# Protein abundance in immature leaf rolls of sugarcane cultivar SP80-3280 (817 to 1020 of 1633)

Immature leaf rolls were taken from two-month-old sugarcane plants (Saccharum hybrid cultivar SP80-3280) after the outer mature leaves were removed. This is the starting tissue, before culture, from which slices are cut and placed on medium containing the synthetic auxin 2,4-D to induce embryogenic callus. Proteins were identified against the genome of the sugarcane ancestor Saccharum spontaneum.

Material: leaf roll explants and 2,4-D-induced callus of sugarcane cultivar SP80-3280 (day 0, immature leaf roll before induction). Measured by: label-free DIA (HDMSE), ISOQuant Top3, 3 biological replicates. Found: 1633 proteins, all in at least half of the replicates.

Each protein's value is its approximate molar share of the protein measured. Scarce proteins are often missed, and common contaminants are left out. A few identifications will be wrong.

817. Sspon.04G0008070-3C Phenylalanine/tyrosine ammonia-lyase — 320 ppm
818. Sspon.03G0007570-1A NADH-quinone oxidoreductase subunit B 1-like — 320 ppm
819. Sspon.06G0000200-2D puromycin-sensitive aminopeptidase — 320 ppm
820. Sspon.03G0032470-2C probable aldo-keto reductase 1 — 320 ppm
821. Sspon.07G0007540-3C 40S ribosomal protein S12 — 320 ppm
822. Sspon.02G0003020-1A 40S ribosomal protein S9-2-like — 320 ppm
823. Sspon.03G0016720-2B argonaute4a — 310 ppm
824. Sspon.02G0012610-1A glucose-6-phosphate isomerase 1, chloroplastic — 310 ppm
825. Sspon.06G0003790-1P RHOMBOID-like protein 2 — 310 ppm
826. Sspon.06G0010370-1A adenylate kinase 4 — 310 ppm
827. Sspon.04G0009650-1A prohibitin-3, mitochondrial-like — 310 ppm
828. Sspon.06G0004840-4P patatin-like protein 2 — 310 ppm
829. Sspon.01G0035440-1B NADH dehydrogenase [ubiquinone] 1 alpha subcomplex subunit 13-B — 310 ppm
830. Sspon.03G0009040-1P dynamin-related protein 5A — 310 ppm
831. Sspon.02G0001870-3C Protein transport protein SEC31 homolog B — 310 ppm
832. Sspon.08G0011560-1A peptidyl-prolyl cis-trans isomerase CYP40 — 310 ppm
833. Sspon.02G0032270-2C malate dehydrogenase, glyoxysomal — 310 ppm
834. Sspon.01G0004170-1A adenylosuccinate synthetase 1, chloroplastic — 310 ppm
835. Sspon.04G0033060-1C prefoldin subunit 1 — 310 ppm
836. Sspon.01G0028270-2D stem-specific protein TSJT1-like — 310 ppm
837. Sspon.01G0027940-1A serine hydroxymethyltransferase, mitochondrial — 310 ppm
838. Sspon.03G0000250-1A 60S ribosomal protein L13-2 — 310 ppm
839. Sspon.04G0007720-1P ATP-dependent Clp protease proteolytic subunit — 310 ppm
840. Sspon.04G0013020-2B peroxisomal fatty acid beta-oxidation multifunctional protein — 310 ppm
841. Sspon.03G0019530-2B alpha-xylosidase 1-like — 310 ppm
842. Sspon.02G0023380-1A 60S ribosomal protein L4-1-like — 310 ppm
843. Sspon.07G0030850-1C soluble inorganic pyrophosphatase-like — 310 ppm
844. Sspon.03G0011900-1P RGG repeats nuclear RNA binding protein A-like — 310 ppm
845. Sspon.04G0004930-2B Ribose-phosphate pyrophosphokinase 4 — 310 ppm
846. Sspon.03G0028790-1B Linoleate 9S-lipoxygenase 2 — 310 ppm
847. Sspon.04G0021470-1B probable cytosolic oligopeptidase A — 310 ppm
848. Sspon.04G0007050-2B Ubiquitin carboxyl-terminal hydrolase 3 — 310 ppm
849. Sspon.01G0019110-3C heterogeneous nuclear ribonucleoprotein 1-like — 300 ppm
850. Sspon.01G0022790-2B DEK domain-containing chromatin associated protein — 300 ppm
851. Sspon.02G0025520-2B T-complex protein 1 subunit epsilon — 300 ppm
852. Sspon.04G0000920-1A glutathione reductase, cytosolic — 300 ppm
853. Sspon.01G0048160-3P 40S ribosomal protein S23 — 300 ppm
854. Sspon.08G0000450-3C putative 4-hydroxy-4-methyl-2-oxoglutarate aldolase 2 — 300 ppm
855. Sspon.04G0000320-1A probable mediator of RNA polymerase II transcription subunit 36b — 300 ppm
856. Sspon.05G0002840-2B BAG family molecular chaperone regulator 1 — 300 ppm
857. Sspon.07G0025210-1B ER membrane protein complex subunit 1 — 300 ppm
858. Sspon.05G0039230-1D ferritin-1, chloroplastic — 300 ppm
859. Sspon.03G0016220-1A gamma carbonic anhydrase 1, mitochondrial — 300 ppm
860. Sspon.04G0016410-1A cinnamyl alcohol dehydrogenase — 300 ppm
861. Sspon.02G0000970-2B Alpha-galactosidase 3 — 300 ppm
862. Sspon.04G0002160-1T UMP-CMP kinase 4 — 300 ppm
863. Sspon.01G0031190-1A leucine aminopeptidase — 290 ppm
864. Sspon.01G0040790-2C Protein SRG1 — 290 ppm
865. Sspon.07G0014120-1A Long chain acyl-CoA synthetase 1 — 290 ppm
866. Sspon.02G0025220-1A farnesyl pyrophosphate synthase — 290 ppm
867. Sspon.05G0014950-2B Pyruvate dehydrogenase E1 component subunit alpha-3, chloroplastic — 290 ppm
868. Sspon.04G0014710-2B protein phosphatase 1 regulatory subunit pprA — 290 ppm
869. Sspon.05G0025490-2C probable plastid-lipid-associated protein 2, chloroplastic — 290 ppm
870. Sspon.05G0004970-1A subtilisin-like protease SBT1.3 — 290 ppm
871. Sspon.02G0007660-2C Serine carboxypeptidase-like — 290 ppm
872. Sspon.01G0040060-2C 60S ribosomal protein L37 — 290 ppm
873. Sspon.03G0038490-1P UDP-D-apiose/UDP-D-xylose synthase — 290 ppm
874. Sspon.02G0046580-2D xylose isomerase — 290 ppm
875. Sspon.01G0009280-1A fumarate hydratase 1, mitochondrial-like — 290 ppm
876. Sspon.01G0028580-1A upstream activation factor subunit UAF30 — 290 ppm
877. Sspon.05G0012790-4D 2-oxoglutarate dehydrogenase, mitochondrial-like — 290 ppm
878. Sspon.01G0010070-1A beta-adaptin-like protein C — 290 ppm
879. Sspon.04G0020320-1A UTP--glucose-1-phosphate uridylyltransferase-like — 290 ppm
880. Sspon.01G0031120-2D mitochondrial Rho GTPase 1 — 290 ppm
881. Sspon.07G0020390-1A disease resistance protein RGA2-like isoform X1 — 290 ppm
882. Sspon.07G0020390-3D disease resistance protein RGA2-like isoform X1 — 290 ppm
883. Sspon.06G0004130-2C protein-L-isoaspartate O-methyltransferase 1-like isoform X2 — 280 ppm
884. Sspon.04G0021530-2C replication protein A 32 kDa subunit A-like — 280 ppm
885. Sspon.07G0022370-1T 60S ribosomal protein L24 — 280 ppm
886. Sspon.02G0012750-2B Coatomer subunit zeta-2 — 280 ppm
887. Sspon.07G0010060-2B ran-binding protein 1 — 280 ppm
888. Sspon.02G0004250-1A ras GTPase-activating protein-binding protein 2 — 280 ppm
889. Sspon.01G0022760-1A chlorophyll a-b binding protein, chloroplastic — 280 ppm
890. Sspon.04G0015600-1A 26S proteasome regulatory subunit S10B homolog B — 280 ppm
891. Sspon.01G0024710-1A Threonine--tRNA ligase mitochondrial 1 — 280 ppm
892. Sspon.06G0012470-1A succinate dehydrogenase [ubiquinone] iron-sulfur subunit 1, mitochondrial isoform X1 — 280 ppm
893. Sspon.01G0046850-2C lipoxygenase4 — 280 ppm
894. Sspon.05G0020400-1P alpha-L-arabinofuranosidase 1 — 280 ppm
895. Sspon.02G0012680-1A peroxidase 17 — 280 ppm
896. Sspon.02G0013900-2C aldehyde dehydrogenase family 7 member A1 — 280 ppm
897. Sspon.03G0016300-1A pentatricopeptide repeat-containing protein At1g80270, mitochondrial-like — 280 ppm
898. Sspon.02G0024200-1A CSC1-like protein ERD4 — 280 ppm
899. Sspon.02G0015690-1A enolase 1, chloroplastic — 280 ppm
900. Sspon.01G0011010-1A Putative SAP DNA-binding domain family protein isoform 1 — 280 ppm
901. Sspon.01G0011390-4D Cytochrome c oxidase subunit 6b-1 — 280 ppm
902. Sspon.05G0029850-1B ribulose bisphosphate carboxylase small chain, chloroplastic — 270 ppm
903. Sspon.02G0037150-2C Alanine--tRNA ligase — 270 ppm
904. Sspon.07G0005360-1A 60S ribosomal protein L30 — 270 ppm
905. Sspon.02G0011960-1A Complex of Hsp90 N-terminal and Sgt1 CS domain — 270 ppm
906. Sspon.05G0022060-1B Peroxidase 16 — 270 ppm
907. Sspon.07G0000930-4D jacalin-related lectin 3 — 270 ppm
908. Sspon.06G0014980-3C probable xyloglucan endotransglucosylase/hydrolase — 270 ppm
909. Sspon.02G0011030-2B peptidyl-prolyl cis-trans isomerase FKBP15-1-like — 270 ppm
910. Sspon.01G0004910-2D Ras-related protein Rab11D — 270 ppm
911. Sspon.01G0018700-1A Cell division control protein 48 homolog D — 270 ppm
912. Sspon.01G0026820-1A coatomer subunit alpha-3 — 270 ppm
913. Sspon.05G0029720-1B RNA-binding protein FUS — 270 ppm
914. Sspon.01G0051400-2D brefeldin A-inhibited guanine nucleotide-exchange protein 2 — 270 ppm
915. Sspon.03G0038820-1C villin-2 — 270 ppm
916. Sspon.04G0015280-1A Coatomer subunit beta'-3 — 270 ppm
917. Sspon.04G0010990-1A glyoxylate/succinic semialdehyde reductase 1 — 270 ppm
918. Sspon.01G0061350-1P Endoglucanase 10 — 270 ppm
919. Sspon.02G0000460-1A ubiquitin-activating enzyme E1 3 isoform X2 — 270 ppm
920. Sspon.01G0047520-2D splicing factor 3B subunit 6-like protein — 270 ppm
921. Sspon.05G0000690-1A stem-specific protein TSJT1 — 270 ppm
922. Sspon.07G0012250-1P Arginine--tRNA ligase chloroplastic/mitochondrial — 270 ppm
923. Sspon.04G0021200-1A Protein disulfide isomerase-like 1-4 — 270 ppm
924. Sspon.03G0013410-1A ubiquitin carboxyl-terminal hydrolase 6 — 270 ppm
925. Sspon.06G0008030-1A aspartyl protease family protein At5g10770-like — 270 ppm
926. Sspon.06G0012450-1A MA3 DOMAIN-CONTAINING TRANSLATION REGULATORY FACTOR 1-like — 270 ppm
927. Sspon.05G0007780-3D eukaryotic translation initiation factor-like — 270 ppm
928. Sspon.01G0002150-1P putative aconitate hydratase, cytoplasmic — 270 ppm
929. Sspon.01G0046680-1B Alba DNA/RNA-binding protein — 270 ppm
930. Sspon.01G0026910-1A exportin-2 — 260 ppm
931. Sspon.07G0037800-1D alanine--tRNA ligase — 260 ppm
932. Sspon.02G0018300-3C LRR receptor-like serine/threonine-protein kinase GHR1 — 260 ppm
933. Sspon.04G0011210-3C SAM domain family protein — 260 ppm
934. Sspon.01G0004590-1A eukaryotic translation initiation factor 3 subunit K — 260 ppm
935. Sspon.06G0008240-1A ADP-ribosylation factor 3 — 260 ppm
936. Sspon.05G0033320-1C chaperone protein ClpC1, chloroplastic — 260 ppm
937. Sspon.07G0006600-2B Delta-1-pyrroline-5-carboxylate synthase B — 260 ppm
938. Sspon.07G0002150-1A dnaJ homolog subfamily B member 4-like — 260 ppm
939. Sspon.03G0004650-1A alpha-glucan phosphorylase, H isozyme — 260 ppm
940. Sspon.07G0000200-1A V-type proton ATPase subunit C — 260 ppm
941. Sspon.06G0002790-2B Transmembrane emp24 domain-containing protein p24beta2 — 260 ppm
942. Sspon.05G0016040-3C alcohol dehydrogenase 1 — 260 ppm
943. Sspon.03G0015810-3C heat shock cognate 70 kDa protein-like — 260 ppm
944. Sspon.05G0002590-2C UDP-N-acetylglucosamine diphosphorylase 2 — 260 ppm
945. Sspon.02G0057750-1D 60S ribosomal protein L10a — 260 ppm
946. Sspon.03G0014720-1A protein disulfide isomerase-like 2-2 — 260 ppm
947. Sspon.07G0017060-2P 2-isopropylmalate synthase A — 260 ppm
948. Sspon.02G0007160-1A NAD-dependent malic enzyme 62 kDa isoform, mitochondrial-like — 260 ppm
949. Sspon.01G0018000-1A GDP-mannose 3,5-epimerase 1 — 260 ppm
950. Sspon.01G0028570-1A aspartate-semialdehyde dehydrogenase — 260 ppm
951. Sspon.04G0010390-4P probable L-ascorbate peroxidase 7, chloroplastic — 260 ppm
952. Sspon.02G0011690-2B eukaryotic translation initiation factor 3 subunit C — 260 ppm
953. Sspon.02G0016040-1P Hypersensitive-induced response protein 1 — 260 ppm
954. Sspon.04G0030660-1P 3-ketoacyl-CoA thiolase 2, peroxisomal-like — 260 ppm
955. Sspon.03G0043020-1C peroxidase 72-like — 260 ppm
956. Sspon.06G0013080-2B KH domain-containing protein — 260 ppm
957. Sspon.04G0005660-2B TOM1-like protein 1 — 260 ppm
958. Sspon.08G0013730-2B ribonucleoside-diphosphate reductase large subunit — 260 ppm
959. Sspon.01G0006430-2B NHP2-like protein 1 — 260 ppm
960. Sspon.01G0052010-1P heat shock cognate 70 kDa protein-like — 250 ppm
961. Sspon.01G0020930-2B NAD-dependent malic enzyme 59 kDa isoform, mitochondrial — 250 ppm
962. Sspon.04G0013530-2D T-complex protein 1 subunit eta — 250 ppm
963. Sspon.01G0009320-1P Fanconi anemia group I protein homolog — 250 ppm
964. Sspon.01G0032650-1A GDSL esterase/lipase At3g48460 — 250 ppm
965. Sspon.05G0001300-1A cysteine protease 1 precursor — 250 ppm
966. Sspon.02G0053710-1C 26S proteasome non-ATPase regulatory subunit 11 homolog — 250 ppm
967. Sspon.04G0001470-2P aspartate aminotransferase, chloroplastic — 250 ppm
968. Sspon.03G0014720-3C protein disulfide isomerase-like 2-2 — 250 ppm
969. Sspon.04G0003230-1A probable beta-D-xylosidase 7 — 250 ppm
970. Sspon.01G0036320-1B allene oxide synthase 2 — 250 ppm
971. Sspon.01G0049430-2D Casein kinase II subunit alpha-2 — 250 ppm
972. Sspon.07G0019700-1A dihydrolipoyllysine-residue acetyltransferase component 5 of pyruvate dehydrogenase complex, chloroplastic — 250 ppm
973. Sspon.02G0008920-1A Thioredoxin superfamily protein — 250 ppm
974. Sspon.04G0009090-1A isocitrate dehydrogenase — 250 ppm
975. Sspon.02G0022200-2B 40S ribosomal protein S12 — 250 ppm
976. Sspon.01G0051030-1P omega-amidase, chloroplastic — 250 ppm
977. Sspon.08G0011710-2C alternative NAD(P)H-ubiquinone oxidoreductase C1, chloroplastic/mitochondrial isoform X1 — 250 ppm
978. Sspon.01G0052060-1C THO complex subunit 4A — 250 ppm
979. Sspon.03G0014720-1P protein disulfide isomerase-like 2-1 — 240 ppm
980. Sspon.05G0012830-1A 4-sulfomuconolactone hydrolase — 240 ppm
981. Sspon.03G0032470-3D putative aldo-keto reductase 1 — 240 ppm
982. Sspon.06G0006290-2C aminoaldehyde dehydrogenase 1b — 240 ppm
983. Sspon.03G0010040-2B cytosolic isocitrate dehydrogenase — 240 ppm
984. Sspon.07G0000500-2B plasminogen activator inhibitor 1 RNA-binding protein — 240 ppm
985. Sspon.01G0014180-1P beta-expansin 1a precursor — 240 ppm
986. Sspon.06G0027390-1P mRNA splicing factor1 — 240 ppm
987. Sspon.05G0018530-1T tropinone reductase homolog At5g06060-like — 240 ppm
988. Sspon.07G0000580-3C DEAD-box ATP-dependent RNA helicase 15-like isoform X2 — 240 ppm
989. Sspon.06G0005670-1A NADP-dependent glyceraldehyde-3-phosphate dehydrogenase — 240 ppm
990. Sspon.04G0028640-1B porphobilinogen deaminase, chloroplastic — 240 ppm
991. Sspon.01G0003180-1A DEAD-box ATP-dependent RNA helicase 38 — 240 ppm
992. Sspon.02G0004240-1A MFP1 attachment factor 1 — 240 ppm
993. Sspon.01G0006840-2B dynamin-related protein 4C — 240 ppm
994. Sspon.03G0020230-1A Octicosapeptide/Phox/Bem1p family protein — 240 ppm
995. Sspon.07G0004190-1A Ras-related protein Rab7 — 240 ppm
996. Sspon.02G0011530-1P AT-hook motif nuclear-localized protein 10 — 240 ppm
997. Sspon.04G0003970-1A dihydropyrimidine dehydrogenase (NADP(+)), chloroplastic — 240 ppm
998. Sspon.04G0017510-3C Cullin-associated NEDD8-dissociated protein 1 — 240 ppm
999. Sspon.02G0018050-1A dolichyl-diphosphooligosaccharide--protein glycosyltransferase 48 kDa subunit — 240 ppm
1000. Sspon.01G0005150-1A inositol-3-phosphate synthase — 240 ppm
1001. Sspon.01G0000160-1A quinone oxidoreductase-like — 240 ppm
1002. Sspon.03G0012740-1A elongation factor Ts, mitochondrial — 240 ppm
1003. Sspon.04G0007720-3C ATP-dependent Clp protease proteolytic subunit-like — 240 ppm
1004. Sspon.06G0014320-1A SUMO-activating enzyme subunit 1A — 240 ppm
1005. Sspon.05G0025240-2C ras-related protein Rab-2-B — 240 ppm
1006. Sspon.03G0029260-1B Actin-7 — 240 ppm
1007. Sspon.02G0021520-1A SEC13-related protein isoform X3 — 240 ppm
1008. Sspon.01G0005410-1A Serine--tRNA ligase cytoplasmic — 240 ppm
1009. Sspon.06G0004300-2D monodehydroascorbate reductase 4, cytosolic — 240 ppm
1010. Sspon.07G0027610-1B cysteine protease XCP2-like — 230 ppm
1011. Sspon.07G0014260-3D glutamate--cysteine ligase A, chloroplastic — 230 ppm
1012. Sspon.01G0012260-1A EF hand family protein — 230 ppm
1013. Sspon.03G0012320-1A Probable V-type proton ATPase subunit d — 230 ppm
1014. Sspon.05G0012560-3C Dihydrolipoyllysine-residue succinyltransferase component of 2-oxoglutarate dehydrogenase complex — 230 ppm
1015. Sspon.08G0015320-1A eukaryotic translation initiation factor 1A — 230 ppm
1016. Sspon.03G0028480-1B DEAD-box ATP-dependent RNA helicase 30 — 230 ppm
1017. Sspon.05G0003520-1A glycine-rich protein 2-like — 230 ppm
1018. Sspon.02G0006060-2B beta-amylase — 230 ppm
1019. Sspon.04G0011690-1A isoleucine--tRNA ligase, cytoplasmic — 230 ppm
1020. Sspon.05G0006640-1A salutaridine reductase-like — 230 ppm